**Glcci1 – Glucocorticoid-induced transcript 1 protein, Rattus norvegicus**

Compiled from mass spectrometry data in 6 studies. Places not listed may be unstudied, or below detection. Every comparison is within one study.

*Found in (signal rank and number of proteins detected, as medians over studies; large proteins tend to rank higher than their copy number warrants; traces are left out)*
* cultured neuronal cells [no. 2600 of 6300 (1 study)]
* PC12 cells [no. 2300 of 3900 (1 study)]
* neurointermediate lobe of pituitary [no. 3400 of 7000 (1 study)]
* hippocampus [no. 5200 of 8900 (2 studies, 4600 to 5800)]
* INS-1E cells [no. 6400 of 10000 (1 study)]

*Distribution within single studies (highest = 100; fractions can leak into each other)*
* fractions of INS-1E cells: cytoplasm 100, whole 19, membranes 5, nucleus 3

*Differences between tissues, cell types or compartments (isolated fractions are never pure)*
* cytoplasm vs total lysate [Rattus norvegicus INS-1E cells]: 3.8× higher (n=3)